Chlorocebus sabaeus HBS1 like translational GTPase (HBS1L) [A0A0D9RW13]

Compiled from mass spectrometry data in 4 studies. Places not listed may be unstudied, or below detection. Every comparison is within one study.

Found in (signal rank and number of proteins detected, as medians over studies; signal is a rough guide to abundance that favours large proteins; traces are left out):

  COS-7 cells — no. 1800 of 7900 (1 study)
  Vero E6 cells — no. 2600 of 5100 (2 studies, 2500 to 2800)
  Vero E6 cells (Chlorocebus sabaeus with Severe acute respiratory syndrome coronavirus 2) — no. 2500 of 4400 (3 studies, 2400 to 2500)